## Armcx1, Armadillo repeat-containing X-linked protein 1 in Rattus norvegicus

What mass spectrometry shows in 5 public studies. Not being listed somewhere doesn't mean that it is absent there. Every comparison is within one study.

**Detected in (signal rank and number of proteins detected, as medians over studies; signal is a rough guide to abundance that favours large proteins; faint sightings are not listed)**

* neurointermediate lobe of pituitary [no. 3700 of 7800 (1 study)]
* cultured neuronal cells [no. 3600 of 6300 (1 study)]
* INS-1E cells [no. 5200 of 10000 (1 study)]
* primitive heart tube [no. 4900 of 7100 (1 study)]

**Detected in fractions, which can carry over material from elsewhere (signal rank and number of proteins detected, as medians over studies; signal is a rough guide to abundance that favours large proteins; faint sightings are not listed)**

* INS-1E cells, nucleus [no. 2000 of 9300 (1 study)]

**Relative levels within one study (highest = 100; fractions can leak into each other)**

* fractions of INS-1E cells: nucleus 100, membranes 38, whole 17

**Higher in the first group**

* Tbx18 transduction vs GFP transduction, in neonatal rat ventricular myocytes in culture: 1.3-fold (n=5)

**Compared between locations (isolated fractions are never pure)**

* membrane fraction vs total lysate, in Rattus norvegicus INS-1E cells: 1.8-fold higher (n=3)
* nucleus vs total lysate, in Rattus norvegicus INS-1E cells: 5.4-fold higher (n=3)